Rattus norvegicus Reduced folate transporter (Slc19a1)

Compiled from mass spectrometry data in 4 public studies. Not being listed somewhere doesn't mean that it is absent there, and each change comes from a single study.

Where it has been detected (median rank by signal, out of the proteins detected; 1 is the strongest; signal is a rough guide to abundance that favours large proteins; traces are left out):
  kidney; rank 1500 of 7300 (3 studies, 610 to 4300)
  lung; rank 1100 of 2700 (1 study)
  kidney tubules; rank 2900 of 5900 (1 study)
  glomerulus; rank 3400 of 6200 (1 study)

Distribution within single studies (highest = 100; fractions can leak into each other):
  testis 100, liver 50, kidney 40, heart 28, down to lung 26